Title: Bacteroides thetaiotaomicron BT_0312 (2-oxoisovalerate dehydrogenase beta subunit) [Q8AB00]

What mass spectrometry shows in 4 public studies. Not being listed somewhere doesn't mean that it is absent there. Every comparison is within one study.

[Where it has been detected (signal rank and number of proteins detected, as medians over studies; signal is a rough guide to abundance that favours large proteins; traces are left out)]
- cultured cells (Bacteroides thetaiotaomicron with Agathobacter rectalis)  rank 260 of 2000 (1 study)
- cultured cells  rank 340 of 1900 (4 studies, 220 to 590)

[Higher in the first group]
- whole cells of Bacteroides thetaiotaomicron VPI-5482; BT1221 (G6PDH) deletion vs wild type: 5.2-fold (n=6)
- whole cells of Bacteroides thetaiotaomicron VPI-5482; rokA (glucokinase) deletion vs wild type: 5.2-fold (n=5)
- whole cells of Bacteroides thetaiotaomicron VPI-5482; rokA deletion in ppGpp0 background vs ppGpp0 alone: 2.8-fold (n=6)

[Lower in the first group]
- whole cells of Bacteroides thetaiotaomicron VPI-5482; ppGpp0 in rokA deletion vs rokA deletion alone: 2.1-fold (n=5)